## Ubiquitin like modifier activating enzyme 6 (UBA6) in Gallus gallus

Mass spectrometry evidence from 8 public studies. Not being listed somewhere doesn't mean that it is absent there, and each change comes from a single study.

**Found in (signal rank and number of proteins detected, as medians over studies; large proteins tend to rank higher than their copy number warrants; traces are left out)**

- bursa of Fabricius (Gallus gallus with Reticuloendotheliosis virus)  #1500 of 5600 (1 study)
- midbrain  #1500 of 5800 (1 study)
- DT40 cells  #1700 of 5100 (2 studies, 1600 to 1700)
- chondrogenic micromass culture  #2200 of 5900 (1 study)
- brain  #2500 of 6300 (1 study)
- embryonic fibroblasts  #1600 of 2300 (1 study)
- liver  #3100 of 5300 (1 study)